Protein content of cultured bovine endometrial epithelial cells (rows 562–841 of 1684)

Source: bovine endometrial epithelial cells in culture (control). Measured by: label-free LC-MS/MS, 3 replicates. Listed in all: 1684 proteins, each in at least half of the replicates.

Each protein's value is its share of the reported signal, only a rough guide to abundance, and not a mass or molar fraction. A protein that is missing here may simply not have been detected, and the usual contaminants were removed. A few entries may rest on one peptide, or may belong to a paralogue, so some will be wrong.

RAB10 protein (RAB10): 0.018%; Serine/threonine-protein phosphatase PP1-beta catalytic subunit (PPP1CB): 0.018%; Glutathione S-transferase theta-1 (GSTT1): 0.018%; Lupus La protein homolog (SSB): 0.018%; Thioredoxin-dependent peroxide reductase, mitochondrial (PRDX3): 0.018%; KH RNA binding domain containing, signal transduction associated 1 (KHDRBS1): 0.018%; Guanine nucleotide-binding protein G(I)/G(S)/G(T) subunit beta-2 (GNB2): 0.017%; RuvB-like helicase (RUVBL2): 0.017%.
Eukaryotic translation initiation factor 3 subunit H (EIF3H): 0.017%; Lysine--tRNA ligase (KARS): 0.017%; LRRN4 C-terminal-like protein (LRRN4CL): 0.017%; Peptidylprolyl isomerase (FKBP11): 0.017%; GTP:AMP phosphotransferase AK3, mitochondrial (AK3): 0.017%; Adenylyl CYclase family member (Acy-1)-like (ADCY9): 0.017%; 26S proteasome non-ATPase regulatory subunit 11 (PSMD11): 0.017%; Mitogen-activated protein kinase 1 (MAPK1): 0.017%.
Glutamine--tRNA ligase (QARS1): 0.017%; Ran-specific GTPase-activating protein (RANBP1): 0.017%; Nucleosome assembly protein 1-like 4 (NAP1L4): 0.017%; S-methyl-5'-thioadenosine phosphorylase (MTAP): 0.017%; MYB binding protein 1a (MYBBP1A): 0.017%; 26S proteasome regulatory subunit 7 (PSMC2): 0.017%; NADH dehydrogenase [ubiquinone] flavoprotein 1, mitochondrial (NDUFV1): 0.017%; Pyrroline-5-carboxylate reductase 3 (PYCR3): 0.017%.
Activated RNA polymerase II transcriptional coactivator p15 (SUB1): 0.017%; 60S ribosomal protein L21 (Q862K6): 0.016%; Reticulon-3 (RTN3): 0.016%; Catenin beta-1 (CTNNB1): 0.016%; 26S proteasome regulatory subunit 8 (PSMC5): 0.016%; Stathmin (STMN1): 0.016%; NAD(P) transhydrogenase, mitochondrial (NNT): 0.016%; Small ribosomal subunit protein eS24 (RPS24): 0.016%.
Ribosomal L1 domain-containing protein 1 (RSL1D1): 0.016%; Retinol-binding protein 1 (RBP1): 0.016%; SAFB protein (SAFB): 0.016%; Scavenger receptor class B member 2 (SCARB2): 0.016%; Small ribosomal subunit protein uS12 (RPS23): 0.016%; PDZ domain-containing protein (AHNAK2): 0.016%; Tricarboxylate transport protein, mitochondrial (SLC25A1): 0.016%; Biliverdin reductase A (BLVRA): 0.016%.
Lactoylglutathione lyase (GLO1): 0.016%; Bucentaur-2 (p97bcnt2): 0.016%; Heterogeneous nuclear ribonucleoprotein F (HNRNPF): 0.016%; Uncharacterized protein (LPP): 0.016%; V-type proton ATPase catalytic subunit A (ATP6V1A): 0.016%; Rho GTPase activating protein 18 (ARHGAP18): 0.016%; Zeta-crystallin (CRYZ): 0.016%; Neural cell-expressed, developmentally down-regulated protein 8 (NEDD8): 0.016%.
Histone H1.0 (H1-0): 0.016%; Transmembrane p24 trafficking protein 2 (TMED2): 0.016%; SEC23 interacting protein (SEC23IP): 0.015%; SET nuclear oncogene (SET): 0.015%; Plastin-3 (PLS3): 0.015%; Annexin (ANXA7): 0.015%; Hemoglobin fetal subunit beta (P02081): 0.015%; Enhancer of rudimentary homolog (ERH): 0.015%.
Histone H2A.V (H2AZ2): 0.015%; AP-2 complex subunit alpha (AP2A2): 0.015%; Procollagen-lysine 5-dioxygenase (PLOD3): 0.015%; Large ribosomal subunit protein eL30 (RPL30): 0.015%; RNA-splicing ligase RtcB homolog (RTCB): 0.015%; Tripartite motif containing 28 (TRIM28): 0.015%; Sorting and assembly machinery component 50 homolog (SAMM50): 0.015%; Enoyl-CoA hydratase, mitochondrial (ECHS1): 0.015%.
NADH dehydrogenase [ubiquinone] 1 beta subcomplex subunit 10 (NDUFB10): 0.015%; Cytochrome c oxidase subunit 5B, mitochondrial (COX5B): 0.015%; Cytochrome c oxidase subunit 2 (MT-CO2): 0.015%; Heteroous nuclear ribonucleoprotein U like 2 (HNRNPUL2): 0.014%; Ubiquitin thioesterase (OTUB1): 0.014%; Translocase of outer mitochondrial membrane 70 (TOMM70): 0.014%; Annexin (ANXA3): 0.014%; Putative protein-lysine deacylase ABHD14B (ABHD14B): 0.014%.
Aldehyde dehydrogenase (NAD(+)) (ALDH7A1): 0.014%; ATP-dependent RNA helicase DDX1 (DDX1): 0.014%; Torsin 1A interacting protein 1 (TOR1AIP1): 0.014%; RNA-binding protein FUS (FUS): 0.014%; ATP synthase F(0) complex subunit f, mitochondrial (ATP5MF): 0.014%; Small COPII coat GTPase SAR1A (SAR1A): 0.014%; Beta-hexosaminidase subunit alpha (HEXA): 0.014%; Insulin like growth factor 2 mRNA binding protein 2 (IGF2BP2): 0.014%.
Eukaryotic translation initiation factor 4 gamma 1 (EIF4G1): 0.014%; GCN1 activator of EIF2AK4 (GCN1): 0.014%; LMAN2 protein (LMAN2): 0.014%; 3-hydroxyacyl-CoA dehydrogenase type-2 (HSD17B10): 0.014%; CCHC-type zinc finger nucleic acid binding protein (CNBP): 0.014%; Metallothionein (mt-1a): 0.014%; Aldehyde dehydrogenase 1A1 (ALDH1A1): 0.014%; Calcyclin-binding protein (CACYBP): 0.014%.
Niban apoptosis regulator 2 (NIBAN2): 0.014%; 26S proteasome non-ATPase regulatory subunit 6 (PSMD6): 0.014%; Phosphoglucomutase 2 (PGM2): 0.014%; LMNB1 protein (LMNB1): 0.014%; Dehydrogenase/reductase SDR family member 4 (DHRS4): 0.014%; Insulin-like growth factor-binding protein 2 (IGFBP2): 0.014%; Elongin B (TCEB2): 0.013%; Succinate--CoA ligase (SUCLA2): 0.013%.
Uncharacterized protein (A0A3Q1ML84): 0.013%; Splicing factor 3B subunit 3 (SF3B3): 0.013%; Methionine--tRNA ligase, cytoplasmic (MARS1): 0.013%; Obg-like ATPase 1 (OLA1): 0.013%; Serine--tRNA ligase, cytoplasmic (SARS1): 0.013%; 26S proteasome AAA-ATPase subunit RPT3 (PSMC4): 0.013%; Phosphoacetylglucosamine mutase (PGM3): 0.013%; Proteasome activator complex subunit 2 (PSME2): 0.013%.
Hypoxanthine phosphoribosyltransferase (HPRT1): 0.013%; Phosphoserine aminotransferase (PSAT1): 0.013%; Persulfide dioxygenase ETHE1, mitochondrial (ETHE1): 0.013%; EPS8 like 2 (EPS8L2): 0.013%; Leucine rich repeat neuronal 4 (LRRN4): 0.013%; Cytochrome c oxidase subunit 7A2, mitochondrial (COX7A2): 0.013%; Vacuolar protein sorting-associated protein 35 (VPS35): 0.013%; Glutathione transferase (GSTM2): 0.013%.
Kinesin-like protein (KIF5B): 0.013%; Ras-related protein Rap-1A (RAP1A): 0.013%; Histone H2B (HIST2H2BE): 0.013%; RNA binding motif protein 39 (RBM39): 0.013%; Tubulin-specific chaperone A (TBCA): 0.013%; 3-ketoacyl-CoA thiolase, mitochondrial (ACAA2): 0.013%; Sec1 family domain containing 1 (SCFD1): 0.013%; LOC535277 protein (LOC535277): 0.013%.
Ubiquitin carboxyl-terminal hydrolase 14 (USP14): 0.013%; Integrin beta-1 (ITGB1): 0.013%; 26S proteasome non-ATPase regulatory subunit 5 (PSMD5): 0.013%; Beta-galactosidase (GLB1): 0.013%; Electron transfer flavoprotein subunit alpha (ETFA): 0.013%; TMEM43 protein (TMEM43): 0.013%; Transcription factor BTF3 (BTF3): 0.013%; TMED7 protein (TMED7): 0.013%.
Glutathione reductase (GSR): 0.012%; SUMO-activating enzyme subunit 1 (SAE1): 0.012%; Legumain (LGMN): 0.012%; Signal recognition particle receptor subunit beta (SRPRB): 0.012%; Dynein light chain 2, cytoplasmic (DYNLL2): 0.012%; Drebrin-like protein (DBNL): 0.012%; General vesicular transport factor p115 (USO1): 0.012%; 60 kDa poly(U)-binding-splicing factor (PUF60): 0.012%.
FBL protein (FBL): 0.012%; Isocitrate dehydrogenase (IDH1): 0.012%; RAS related 2 (RRAS2): 0.012%; Dynactin subunit 1 (DCTN1): 0.012%; Ubiquitin-conjugating enzyme E2 variant 1 (UBE2V1): 0.012%; Vesicle-associated membrane protein-associated protein B (VAPB): 0.012%; Small nuclear ribonucleoprotein U5 subunit 200 (SNRNP200): 0.012%; Alpha-galactosidase (GLA): 0.012%.
Glutaredoxin-3 (GLRX3): 0.012%; H1.10 linker histone (H1-10): 0.012%; 40S ribosomal protein S29 (RPS29): 0.012%; Eukaryotic translation initiation factor 3 subunit F (EIF3F): 0.012%; 14-3-3 protein eta (YWHAH): 0.012%; Aspartyl aminopeptidase (DNPEP): 0.012%; EF-hand domain-containing protein D2 (EFHD2): 0.012%; ARSB protein (ARSB): 0.012%.
Spermine synthase (SMS): 0.012%; KH-type splicing regulatory protein (KHSRP): 0.012%; GSPT1 protein (GSPT1): 0.012%; PRA1 family protein 3 (ARL6IP5): 0.012%; Granulin (GRN): 0.012%; Cytochrome c oxidase subunit NDUFA4 (NDUFA4): 0.011%; Translocon-associated protein subunit delta (SSR4): 0.011%; Sorcin (SRI): 0.011%.
Nuclear ubiquitous casein and cyclin-dependent kinase substrate 1 (NUCKS1): 0.011%; Tetraspanin (CD63): 0.011%; Plexin domain containing 2 (PLXDC2): 0.011%; IST1 homolog (IST1): 0.011%; 26S proteasome non-ATPase regulatory subunit 4 (PSMD4): 0.011%; Leucine zipper transcription factor-like protein 1 (LZTFL1): 0.011%; Adaptor protein, phosphotyrosine interacting with PH domain and leucine zipper 1 (APPL1): 0.011%; Tripeptidyl aminopeptidase (TPP1): 0.011%.
Oligosaccharyltransferase complex subunit (A0A3Q1LFI8): 0.011%; Fumarate hydratase, mitochondrial (FH): 0.011%; Proteasome subunit alpha type-1 (PSMA1): 0.011%; Cytochrome c oxidase subunit 6B1 (COX6B1): 0.011%; Tripeptidyl-peptidase 2 (TPP2): 0.011%; HMT1 hnRNP methyltransferase-like 2 isoform 3 (HRMT1L2): 0.011%; Protein S100-A16 (S100A16): 0.011%; Zinc finger CCCH domain-containing protein 15 (ZC3H15): 0.011%.
Acetyl-CoA acetyltransferase 2 (ACAT2): 0.011%; Septin (SEPT7): 0.011%; Reticulocalbin-3 (RCN3): 0.011%; Peptidyl-prolyl cis-trans isomerase FKBP3 (FKBP3): 0.011%; Sorting nexin (SNX18): 0.011%; Dihydropteridine reductase (QDPR): 0.011%; Glutamine--fructose-6-phosphate transaminase (isomerizing) (GFPT1): 0.011%; Heat shock protein beta-6 (HSPB6): 0.011%.
Asparagine synthetase [glutamine-hydrolyzing] (ASNS): 0.011%; Calcium-activated neutral proteinase 1 (CAPN1): 0.011%; Sorting nexin-17 (SNX17): 0.011%; Mannose-1-phosphate guanylyltransferase catalytic subunit beta (GMPPB): 0.011%; Glucosidase 2 subunit beta (PRKCSH): 0.011%; Myoferlin (MYOF): 0.011%; Calcium regulated heat stable protein 1, 24kDa (CARHSP1): 0.011%; Nucleolar and coiled-body phosphoprotein 1 (NOLC1): 0.011%.
Protein transport protein Sec61 subunit alpha isoform 1 (SEC61A1): 0.011%; Eukaryotic translation initiation factor 3 subunit B (EIF3B): 0.01%; Transformer-2 protein homolog beta (TRA2B): 0.01%; Twinfilin-1 (TWF1): 0.01%; Proteasome subunit alpha type-5 (PSMA5): 0.01%; MICAL like 2 (MICALL2): 0.01%; 26S proteasome non-ATPase regulatory subunit 12 (PSMD12): 0.01%; 60S ribosomal protein L36a (RPL36A): 0.01%.
Ras GTPase-activating protein-binding protein 1 (G3BP1): 0.01%; Eukaryotic translation initiation factor 3 subunit C (EIF3C): 0.01%; Sorting nexin-3 (SNX3): 0.01%; Sodium/potassium-transporting ATPase subunit beta (ATP1B1): 0.01%; Cytochrome c oxidase subunit 6C (COX6C): 0.01%; S-(hydroxymethyl)glutathione dehydrogenase (ADH5): 0.01%; Non-histone chromosomal protein HMG-14 (HMGN1): 0.01%; Similar to aldehyde reductase (Q862S5): 0.01%.
PGRMC2 protein (PGRMC2): 0.01%; Ubiquitin carboxyl-terminal hydrolase (USP5): 0.01%; Phosphodiesterase (PDE3B): 0.01%; Lon protease homolog, mitochondrial (LONP1): 0.01%; Signal sequence receptor subunit alpha (SSR1): 0.0099%; Transportin-1 (TNPO1): 0.0099%; Small nuclear ribonucleoprotein Sm D2 (SNRPD2): 0.0099%; Glutamine amidotransferase like class 1 domain containing 3A (GATD3A): 0.0098%.
DEK protein (DEK): 0.0098%; TAR DNA-binding protein 43 (TARDBP): 0.0098%; Carbonic anhydrase 3 (CA3): 0.0097%; EWS RNA binding protein 1 (EWSR1): 0.0097%; Collagen type VI alpha 1 chain (COL6A1): 0.0096%; CD44 antigen (CD44): 0.0096%; Ras suppressor protein 1 (RSU1): 0.0096%; Paxillin (PXN): 0.0095%.
F-actin-capping protein subunit alpha-2 (CAPZA2): 0.0095%; Nucleosome assembly protein 1-like 1 (NAP1L1): 0.0095%; Medium-chain specific acyl-CoA dehydrogenase, mitochondrial (ACADM): 0.0095%; Microtubule associated protein 1A (MAP1A): 0.0095%; Protein SEC13 homolog (SEC13): 0.0095%; Bromodomain adjacent to zinc finger domain 1A (BAZ1A): 0.0095%; Small ribosomal subunit protein eS27 (RPS27): 0.0094%; TFG protein (TFG): 0.0094%.
Similar to phosphoarginine phosphatase (Q862C5): 0.0094%; Leucyl-tRNA synthetase (LARS1): 0.0093%; Peptidyl-prolyl cis-trans isomerase FKBP10 (FKBP10): 0.0093%; Ubiquitin-fold modifier 1 (UFM1): 0.0093%; Histone-binding protein RBBP7 (RBBP7): 0.0093%; Parathymosin (PTMS): 0.0093%; Tubulin tyrosine ligase like 12 (TTLL12): 0.0093%; Caprin-1 (CAPRIN1): 0.0093%.
RCC1 domain containing 1 (RCCD1): 0.0093%; Pre-mRNA-processing factor 19 (PRPF19): 0.0093%; Actin, alpha cardiac muscle 1 (ACTC1): 0.0093%; Dihydrolipoyl dehydrogenase, mitochondrial (DLD): 0.0092%; 26S proteasome non-ATPase regulatory subunit 13 (PSMD13): 0.0092%; Septin 9 (SEPTIN9): 0.0091%; Mitochondrial import inner membrane translocase subunit (TIMM13): 0.0091%; Ras-related protein Rap-2c (RAP2C): 0.0091%.
LOC100138178 protein (LOC100138178): 0.009%; Coatomer subunit zeta-1 (COPZ1): 0.009%; UMP-CMP kinase (CMPK1): 0.009%; X-ray repair cross complementing 5 (XRCC5): 0.009%; Hsp90 co-chaperone Cdc37 (CDC37): 0.009%; Selenoprotein M (SELENOM): 0.009%; Solute carrier family 39 (Zinc transporter), member 7 (SLC39A7): 0.009%; NAD(P)H-hydrate epimerase (NAXE): 0.0089%.
Adenosylhomocysteinase like 1 (AHCYL1): 0.0088%; Splicing factor 1 (SF1): 0.0087%; Elongin-C (ELOC): 0.0087%; Sterol carrier protein 2 (SCP2): 0.0087%; Peptidylprolyl isomerase (FKBP4): 0.0087%; VPS35 endosomal protein-sorting factor-like (VPS35L): 0.0086%; CRK like proto-onco, adaptor protein (CRKL): 0.0086%; ADP/ATP translocase 3 (SLC25A6): 0.0086%.
Non-selective voltage-gated ion channel VDAC3 (VDAC3): 0.0086%; MLEC protein (MLEC): 0.0086%; Uncharacterized protein (SORBS2): 0.0085%; Ras-related protein Rab-18 (RAB18): 0.0085%; SET domain bifurcated histone lysine methyltransferase 1 (SETDB1): 0.0085%; Proteasome 26S ATPase subunit 3 (PSMC3): 0.0085%; SUMO-activating enzyme subunit 2 (UBA2): 0.0084%; Splicing factor 3b subunit 1 (SF3B1): 0.0084%.
Eukaryotic peptide chain release factor subunit 1 (ETF1): 0.0084%; Glyoxalase domain-containing protein 4 (GLOD4): 0.0084%; NHP2-like protein 1 (SNU13): 0.0083%; DNA replication licensing factor MCM6 (MCM6): 0.0083%; Uncharacterized protein (LOC101905222): 0.0083%; Laminin subunit alpha 5 (LAMA5): 0.0082%; STOM protein (STOM): 0.0082%; Actin-related protein 2/3 complex subunit 1B (ARPC1B): 0.0082%.